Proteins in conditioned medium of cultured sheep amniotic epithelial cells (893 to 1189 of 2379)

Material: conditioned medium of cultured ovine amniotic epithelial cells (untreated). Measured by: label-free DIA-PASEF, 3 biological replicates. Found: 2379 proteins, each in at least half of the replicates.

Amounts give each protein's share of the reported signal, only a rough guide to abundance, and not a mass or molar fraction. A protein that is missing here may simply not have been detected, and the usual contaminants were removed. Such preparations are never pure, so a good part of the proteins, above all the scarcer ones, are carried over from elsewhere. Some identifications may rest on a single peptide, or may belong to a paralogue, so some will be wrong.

Four and a half LIM domains protein 3 (JEQ12_000162): 0.014%; protein-lysine 6-oxidase (JEQ12_007884): 0.014%; RRM domain-containing protein (JEQ12_012446): 0.014%; MHC class II antigen (DRB1): 0.014%, found in 2 of 3; Spectrin beta chain (JEQ12_013955): 0.014%; ATP synthase peripheral stalk subunit b, mitochondrial (JEQ12_006696): 0.014%; Geranylgeranyl transferase type-2 subunit alpha (JEQ12_017879): 0.014%; MAM domain-containing protein (JEQ12_009123): 0.014%; ATP synthase peripheral stalk subunit F6, mitochondrial (JEQ12_001243): 0.014%; Eukaryotic translation initiation factor 3 subunit L (EIF3L): 0.014%; Inhibin beta A chain (INHBA): 0.014%; AP complex subunit beta (JEQ12_007448): 0.014%; W5NQ85: 0.014%; Glutathione S-transferase (JEQ12_011319): 0.014%; EF-hand domain-containing protein (JEQ12_000858): 0.013%; TNFR-Cys domain-containing protein (JEQ12_020658): 0.013%; 14 kDa phosphohistidine phosphatase (JEQ12_013372): 0.013%; 26S proteasome regulatory subunit 7 (JEQ12_015461): 0.013%; Pregnancy zone protein-like (JEQ12_014971): 0.013%; Mannose-1-phosphate guanylyltransferase catalytic subunit beta (JEQ12_008461): 0.013%; Thioredoxin-dependent peroxide reductase, mitochondrial (JEQ12_011706): 0.013%; peptidylprolyl isomerase (JEQ12_007960): 0.013%; Serine/threonine-protein phosphatase (JEQ12_017247): 0.013%; Ephrin type-A receptor 2 (JEQ12_010203): 0.013%; 60S ribosomal protein L13 (JEQ12_004908): 0.013%; Clathrin light chain (JEQ12_016596): 0.013%; RNA-binding protein FUS (JEQ12_012548): 0.013%; Cystathionine gamma-lyase (JEQ12_000449): 0.013%.
26S proteasome regulatory subunit 4 (JEQ12_018550): 0.013%; Malic enzyme (JEQ12_018627): 0.013%; Proteasome subunit alpha type (JEQ12_015648): 0.013%; PH domain-containing protein (JEQ12_013533): 0.013%; Serine/threonine-protein phosphatase 2A 55 kDa regulatory subunit B (JEQ12_008925): 0.013%; Parkinson disease protein 7 homolog (JEQ12_003743): 0.013%; W5NXX1: 0.013%; Eukaryotic translation initiation factor 3 subunit C (EIF3C): 0.013%; PPM-type phosphatase domain-containing protein (JEQ12_000686): 0.013%; UDP-glucose 6-dehydrogenase (JEQ12_017359): 0.013%; Na(+)/H(+) exchange regulatory cofactor NHE-RF (JEQ12_002418): 0.013%; Tetraspanin (JEQ12_011370): 0.013%; Sphingomyelin phosphodiesterase (JEQ12_006160): 0.013%; CUB domain-containing protein 1 (JEQ12_008547): 0.013%; SMB domain-containing protein (JEQ12_019373): 0.013%; SEA domain-containing protein (JEQ12_016279): 0.013%; NAC-A/B domain-containing protein (JEQ12_003720): 0.013%; Dimethylargininase (JEQ12_010495): 0.013%; Protein transport protein SEC23 (JEQ12_007943): 0.013%; Laminin subunit beta-2 (JEQ12_008477): 0.013%; Serine-threonine kinase receptor-associated protein (JEQ12_014904): 0.013%; Splicing factor 3B subunit 3 (JEQ12_004777): 0.013%; H15 domain-containing protein (JEQ12_010695): 0.012%; ATP-dependent RNA helicase SUPV3L1, mitochondrial (JEQ12_012930): 0.012%; CSD domain-containing protein (JEQ12_018633): 0.012%; Proteasome subunit beta (JEQ12_013560): 0.012%, found in 2 of 3; Nucleoside diphosphate kinase (JEQ12_002945): 0.012%; Apoptosis regulator BAX (JEQ12_005528): 0.012%.
Protein phosphatase 2 scaffold subunit Aalpha (JEQ12_005638): 0.012%; Twinfilin-1 (JEQ12_014464): 0.012%; Tissue factor pathway inhibitor 2 (JEQ12_015329): 0.012%; Tripeptidyl-peptidase 2 (JEQ12_002297): 0.012%; Endoplasmic reticulum resident protein 44 (JEQ12_008984): 0.012%; 26S proteasome non-ATPase regulatory subunit 1 (JEQ12_009937): 0.012%; Integrin alpha-6 (JEQ12_009521): 0.012%; W5QIW1: 0.012%; Cytosolic fatty-acid binding proteins domain-containing protein (JEQ12_010000): 0.012%; CCR4-NOT transcription complex subunit 1 (JEQ12_005033): 0.012%; Hydroxymethylglutaryl-CoA synthase (HMGCS1): 0.012%; W5PXG2: 0.012%; Platelet-activating factor acetylhydrolase IB subunit alpha1 (JEQ12_005362): 0.012%; Gastric triacylglycerol lipase (JEQ12_011479): 0.012%; Casein kinase substrate phosphoprotein PP28 domain-containing protein (JEQ12_012710): 0.012%; RRM domain-containing protein (JEQ12_007782): 0.012%; Polypeptide N-acetylgalactosaminyltransferase (JEQ12_018410): 0.012%; Fibulin-2 (JEQ12_008603): 0.012%; Src substrate cortactin (JEQ12_011354): 0.012%; Calnexin (JEQ12_015997): 0.012%; F-box only protein 50 (JEQ12_005289): 0.012%; Protein tweety homolog (JEQ12_012764): 0.012%; Methylosome protein WDR77 (JEQ12_000671): 0.012%; SRSF protein kinase 2 (JEQ12_015467): 0.012%, found in 2 of 3; Uncharacterized protein (JEQ12_005046): 0.012%; Hexosyltransferase (JEQ12_009882): 0.012%; W5P779: 0.012%; CAP-Gly domain-containing protein (JEQ12_012593): 0.012%.
Uncharacterized protein (JEQ12_006927): 0.012%; Cubilin (JEQ12_004195): 0.012%; Uncharacterized protein (JEQ12_013770): 0.012%; Dipeptidyl peptidase 3 (JEQ12_011283): 0.012%; Glycerol-3-phosphate phosphatase (JEQ12_012235): 0.012%; Diacylglycerol kinase (JEQ12_006501): 0.012%; Vacuolar proton pump subunit B (JEQ12_008973): 0.012%; Uncharacterized protein (JEQ12_017488): 0.012%; Cell division control protein 42 homolog (JEQ12_010135): 0.012%; Glucosamine-6-phosphate isomerase (JEQ12_016907): 0.012%; Matrix metalloproteinase-27 (JEQ12_005845): 0.012%; 14-3-3 domain-containing protein (JEQ12_007493): 0.012%; TBC1 domain family member 13 (JEQ12_013500): 0.012%, found in 2 of 3; Telomere-associated protein RIF1 (JEQ12_009609): 0.012%; Low molecular weight phosphotyrosine protein phosphatase (JEQ12_008650): 0.012%; Agenet-like domain-containing protein (JEQ12_020303): 0.012%; Ubiquitin carboxyl-terminal hydrolase (JEQ12_002206): 0.012%, found in 2 of 3; Large ribosomal subunit protein uL2 (JEQ12_019099): 0.012%; Semaphorin-3C (JEQ12_015431): 0.012%; Serine/threonine-protein phosphatase (JEQ12_013760): 0.012%; Glutathione S-transferase (GSTM3): 0.012%; Thymosin beta (ThymB4X): 0.011%; S-formylglutathione hydrolase (JEQ12_002036): 0.011%; Beta-2-syntrophin (JEQ12_005118): 0.011%; Ubiquitin-like protein FUBI (JEQ12_011223): 0.011%; Acyl-CoA-binding protein (JEQ12_009677): 0.011%; Glyceraldehyde-3-phosphate dehydrogenase (JEQ12_005215): 0.011%, found in 2 of 3; proteasome endopeptidase complex (JEQ12_002179): 0.011%.
W5Q5R2: 0.011%; ADP-ribosylation factor 6 (ARF6): 0.011%; RRM domain-containing protein (JEQ12_017963): 0.011%; Eukaryotic translation initiation factor 3 subunit G (EIF3G): 0.011%; Rho-associated protein kinase (JEQ12_013649): 0.011%; Latent-transforming growth factor beta-binding protein 4 (JEQ12_005323): 0.011%; Eukaryotic translation initiation factor 2 subunit 3 (JEQ12_019754): 0.011%; W5NZQ2: 0.011%, found in 2 of 3; Parathymosin (JEQ12_015023): 0.011%; W5PPT6: 0.011%; W5PAC2: 0.011%, found in 2 of 3; Aspartyl aminopeptidase (JEQ12_009877): 0.011%; Sialidase-1 (JEQ12_010486): 0.011%; Eukaryotic translation initiation factor 2 subunit 1 (JEQ12_018391): 0.011%; Tumor-associated calcium signal transducer 2 (JEQ12_000388): 0.011%; IF rod domain-containing protein (JEQ12_002760): 0.011%; Prolyl endopeptidase (JEQ12_018748): 0.011%; Eukaryotic translation initiation factor 5B (JEQ12_014163): 0.011%; Laminin subunit gamma-2 (LAMC2): 0.011%; Collagen alpha-1(XIV) chain (JEQ12_019571): 0.011%; Importin subunit alpha (JEQ12_009989): 0.011%; Golgi-associated plant pathogenesis-related protein 1 (JEQ12_009031): 0.011%; Histidine ammonia-lyase (JEQ12_014690): 0.011%; CREG-like beta-barrel domain-containing protein (JEQ12_001145): 0.011%; Translationally-controlled tumor protein (TCTP): 0.011%; Vigilin (JEQ12_000023): 0.011%; Transmembrane emp24 domain-containing protein 7 (JEQ12_017736): 0.011%; Serpin domain-containing protein (JEQ12_008021): 0.011%.
Alcohol dehydrogenase class-3 (JEQ12_017264): 0.011%; ADP-dependent glucokinase (JEQ12_017861): 0.011%; Bifunctional 3'-phosphoadenosine 5'-phosphosulfate synthase 1 (JEQ12_017225): 0.011%; Uncharacterized protein (JEQ12_008428): 0.011%; Serine/threonine-protein phosphatase 2A activator (JEQ12_013488): 0.011%; LFA-3(Delta D2) (Q28752): 0.011%; Protein flightless-1 homolog (JEQ12_002979): 0.011%; Far upstream element-binding protein 2 (JEQ12_016419): 0.011%; SH3 domain-binding glutamic acid-rich-like protein (JEQ12_010068): 0.011%; 60S ribosomal protein L36 (JEQ12_016438): 0.011%; Platelet-derived growth factor C (JEQ12_007176): 0.011%; Elongation factor Tu (JEQ12_012469): 0.011%; SRI (SRI): 0.011%; Small ribosomal subunit protein uS7 (JEQ12_005803): 0.011%; Polyadenylate-binding protein (JEQ12_000174): 0.011%; Tetraspanin (JEQ12_011404): 0.011%; Large ribosomal subunit protein eL30 (JEQ12_001747): 0.011%; Aggrecan core protein (JEQ12_007708): 0.011%; Microtubule-associated protein 1A (JEQ12_007968): 0.011%; V-type proton ATPase subunit G (JEQ12_008700): 0.011%; Histone deacetylase (JEQ12_009980): 0.011%; 26S proteasome non-ATPase regulatory subunit 4 (PSMD4): 0.011%; W5NSS8: 0.011%; Coronin (JEQ12_011311): 0.011%; Macro domain-containing protein (JEQ12_016806): 0.011%; Guanidinoacetate N-methyltransferase (JEQ12_016762): 0.011%; Sulfhydryl oxidase (JEQ12_013428): 0.011%; Far upstream element-binding protein 1 (JEQ12_000476): 0.011%.
10-formyltetrahydrofolate dehydrogenase (JEQ12_014750): 0.011%; Aminopeptidase (JEQ12_017117): 0.011%; Neuropilin (JEQ12_004143): 0.011%; RNA-binding region-containing protein 3 (JEQ12_000604): 0.011%, found in 2 of 3; W5PEP4: 0.011%; Eukaryotic translation initiation factor 5 (JEQ12_008085): 0.011%; 40S ribosomal protein S4 (JEQ12_020089): 0.011%; Chitinase domain-containing protein 1 (JEQ12_011401): 0.011%; Alanyl-tRNA editing protein Aarsd1 (JEQ12_002711): 0.011%; Uncharacterized protein (JEQ12_000998): 0.011%; Protein disulfide-isomerase A5 (PDIA5): 0.011%; Insulin-like growth factor 2 (IGF2): 0.011%; Glutaredoxin-3 (JEQ12_011766): 0.011%; Uncharacterized protein (JEQ12_005908): 0.011%; Cadherin domain-containing protein (JEQ12_016891): 0.011%; RNA helicase (JEQ12_001509): 0.011%; Valine--tRNA ligase (JEQ12_010491): 0.011%; W5PEJ5: 0.011%; Proteolipid protein 2 (JEQ12_019985): 0.011%; small monomeric GTPase (JEQ12_009917): 0.011%; N-acetylglucosamine-1-phosphotransferase subunit gamma (JEQ12_012196): 0.01%; Cytochrome b5 (CYB5): 0.01%; Zona occludens protein 1 (JEQ12_007810): 0.01%; Protein LYRIC (JEQ12_019494): 0.01%; Factor VII-activating protease (JEQ12_011672): 0.01%; ArsA/GET3 Anion-transporting ATPase-like domain-containing protein (ASNA1): 0.01%; Alpha-mannosidase (JEQ12_016272): 0.01%; Large ribosomal subunit protein uL11 (JEQ12_005254): 0.01%.
Soluble calcium-activated nucleotidase 1 (JEQ12_002507): 0.01%, found in 2 of 3; Calcium-transporting ATPase (JEQ12_003537): 0.01%; 26S proteasome regulatory subunit 10B (JEQ12_017789): 0.01%; Integrin beta (JEQ12_002632): 0.01%; UDP-glucose ceramide glucosyltransferase-like 1 (JEQ12_009402): 0.01%; Endoplasmic reticulum-Golgi intermediate compartment protein (JEQ12_006742): 0.01%; W5P6D5: 0.01%; W5PZL5: 0.01%; Lysyl oxidase homolog 4 (JEQ12_011566): 0.01%; Cytosolic purine 5'-nucleotidase (JEQ12_011630): 0.01%; Serpin domain-containing protein (JEQ12_010843): 0.01%; Serine/threonine-protein phosphatase 2A 55 kDa regulatory subunit B (JEQ12_017598): 0.01%; Cold shock domain-containing protein E1 (JEQ12_000703): 0.01%; W5Q7N2: 0.01%; NADH-ubiquinone oxidoreductase 75 kDa subunit, mitochondrial (JEQ12_009780): 0.01%; Beta-hexosaminidase (JEQ12_017857): 0.01%; BAG family molecular chaperone regulator 3 (JEQ12_011710): 0.01%; W5Q5K9: 0.01%; Unconventional myosin-Id (JEQ12_003308): 0.01%; Fructose-bisphosphate aldolase (JEQ12_003268): 0.01%; Ig mu chain C region (JEQ12_008126): 0.01%; Heterogeneous nuclear ribonucleoprotein A3 (HNRNPA3): 0.01%; Testican-2 (JEQ12_012961): 0.01%; Lactoylglutathione lyase (JEQ12_010327): 0.01%; Isochorismatase domain-containing protein 1 (JEQ12_016551): 0.01%; Protein NDNF (JEQ12_017170): 0.01%; E2 ubiquitin-conjugating enzyme (UBE2L3): 0.01%; Cadherin domain-containing protein (JEQ12_011902): 0.01%.
Aminoacyl tRNA synthase complex-interacting multifunctional protein 2 (JEQ12_012729): 0.01%; Calpain small subunit 1 (JEQ12_005238): 0.01%, found in 2 of 3; Aldehyde dehydrogenase 1A1 (JEQ12_007629): 0.01%; Leucine-rich repeat transmembrane protein FLRT2 (JEQ12_018531): 0.01%; Xaa-Pro aminopeptidase 1 (JEQ12_011653): 0.01%; Protein GOLM2 (JEQ12_018556): 0.01%; Phosducin-like protein 3 (JEQ12_014156): 0.01%; Glutamate dehydrogenase 1, mitochondrial (JEQ12_013043): 0.01%; Ribosomal protein L19 (JEQ12_002845): 0.01%; Brain acid soluble protein 1 (JEQ12_006965): 0.0099%; Coagulation factor IXa (JEQ12_020330): 0.0099%; 14-3-3 domain-containing protein (JEQ12_006474): 0.0099%; Receptor expression-enhancing protein (JEQ12_017717): 0.0099%; Fibroblast growth factor receptor (JEQ12_013253): 0.0099%; MD-2-related lipid-recognition domain-containing protein (JEQ12_016984): 0.0099%; Glutaminyl-peptide cyclotransferase (JEQ12_014044): 0.0099%; Serine/threonine-protein phosphatase (JEQ12_011305): 0.0099%; Cytosolic non-specific dipeptidase (JEQ12_011836): 0.0098%; Uncharacterized protein (JEQ12_016625): 0.0098%; Aspartate--tRNA ligase, cytoplasmic (DARS): 0.0098%; glutaminase (JEQ12_009708): 0.0098%; 1,4-alpha-glucan-branching enzyme (JEQ12_001273): 0.0098%; Asparagine--tRNA ligase, cytoplasmic (JEQ12_012060): 0.0098%; Tr-type G domain-containing protein (JEQ12_012349): 0.0098%; Plastin-1 (JEQ12_001741): 0.0098%; Protein kinase C and casein kinase substrate in neurons protein 2 (JEQ12_015210): 0.0098%, found in 2 of 3; Creatine kinase B-type (JEQ12_008087): 0.0098%; Olfactomedin-like domain-containing protein (JEQ12_001112): 0.0098%.
Transportin-1 (JEQ12_006777): 0.0098%; Peptidyl-prolyl cis-trans isomerase (JEQ12_014712): 0.0098%; W5Q9K1: 0.0098%; Eukaryotic translation initiation factor 3 subunit I (EIF3I): 0.0097%; Vitamin D-binding protein (JEQ12_017492): 0.0097%; Hypoxia up-regulated protein 1 (JEQ12_005990): 0.0097%; ADP/ATP translocase (JEQ12_020457): 0.0097%, found in 2 of 3; Aconitate hydratase, mitochondrial (JEQ12_015178): 0.0097%; V-type proton ATPase subunit H (JEQ12_019281): 0.0097%; Bifunctional purine biosynthesis protein ATIC (JEQ12_009820): 0.0097%; GOLD domain-containing protein (JEQ12_015635): 0.0097%; Small ribosomal subunit protein uS10 (JEQ12_019296): 0.0097%; Superkiller complex protein 8 (JEQ12_007831): 0.0096%; Large ribosomal subunit protein uL16 (RPL10): 0.0096%; Xaa-Pro dipeptidase (JEQ12_005177): 0.0096%; Interleukin enhancer-binding factor 2 (JEQ12_000909): 0.0096%; Stalled ribosome sensor GCN1 (JEQ12_007357): 0.0096%; Growth/differentiation factor 15 (JEQ12_016064): 0.0096%; C4a anaphylatoxin (JEQ12_010479): 0.0096%; Glyoxalase domain-containing protein 4 (GLOD4): 0.0096%; Hexosyltransferase (JEQ12_009939): 0.0095%; Sulfotransferase (LOC101114075): 0.0095%; W5PKX8: 0.0095%; Uncharacterized protein (JEQ12_011620): 0.0095%; Ribosome maturation protein SBDS (JEQ12_012579): 0.0095%; 26S proteasome non-ATPase regulatory subunit 7 (JEQ12_005127): 0.0095%; Prolyl endopeptidase FAP (JEQ12_009573): 0.0094%; Uncharacterized protein (JEQ12_002763): 0.0094%.
Acidic leucine-rich nuclear phosphoprotein 32 family member B (ANP32B): 0.0094%; Membrane-type matrix metalloproteinase 1 (JEQ12_004587): 0.0094%; W5PF14: 0.0094%; L-type lectin-like domain-containing protein (JEQ12_016611): 0.0094%; Methionine--tRNA ligase, cytoplasmic (JEQ12_014567): 0.0094%; Ig-like domain-containing protein (JEQ12_010538): 0.0094%; V-type proton ATPase catalytic subunit A (JEQ12_001371): 0.0094%; Cytochrome c oxidase subunit 5B, mitochondrial (JEQ12_014180): 0.0094%; PDZ and LIM domain protein 2 (JEQ12_008953): 0.0094%; Ig-like domain-containing protein (JEQ12_001255): 0.0094%; Glutathione synthetase (JEQ12_004583): 0.0094%; Large proline-rich protein BAG6 (JEQ12_010506): 0.0093%; Delta(14)-sterol reductase LBR (JEQ12_003595): 0.0093%; Serpin domain-containing protein (JEQ12_008022): 0.0093%; Sorting nexin (JEQ12_006862): 0.0093%; ATP synthase peripheral stalk subunit d, mitochondrial (JEQ12_002430): 0.0093%; Eukaryotic translation initiation factor 3 subunit M (EIF3M): 0.0093%.